## APZ42_011066 Chorion peroxidase, Daphnia magna

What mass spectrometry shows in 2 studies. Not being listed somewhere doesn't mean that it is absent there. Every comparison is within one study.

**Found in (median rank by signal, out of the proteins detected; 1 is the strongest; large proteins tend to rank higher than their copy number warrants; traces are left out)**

gut — rank 450 of 5000 (1 study)
whole body — rank 1500 of 4400 (1 study)
whole organism — rank 1200 of 2300 (1 study)